Serine/threonine-protein phosphatase PP1-gamma catalytic subunit (PPP1CC) in Bos taurus

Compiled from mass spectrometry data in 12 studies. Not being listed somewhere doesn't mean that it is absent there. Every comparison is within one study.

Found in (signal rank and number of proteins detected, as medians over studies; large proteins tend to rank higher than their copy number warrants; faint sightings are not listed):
- granulosa cells	#62 of 4100 (1 study)
- sperm	#85 of 1600 (2 studies, 77 to 93)
- cerebral cortex	#480 of 1200 (1 study)
- submandibular gland	#1400 of 3100 (1 study)
- MDBK cells (Bos taurus with Caprine alphaherpesvirus 1)	#1400 of 3100 (1 study)
- MDBK cells	#1500 of 3100 (1 study)
- myoblasts	#1900 of 4800 (1 study)
- blastocyst	#1300 of 2200 (2 studies)
- rumen epithelium	#1800 of 3000 (1 study)
- arcuate nucleus	#2500 of 4300 (1 study)

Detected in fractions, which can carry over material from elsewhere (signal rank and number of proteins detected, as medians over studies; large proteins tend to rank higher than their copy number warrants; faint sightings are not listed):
- BL20 cells, extracellular vesicles (Bos taurus with Theileria annulata)	#160 of 810 (1 study)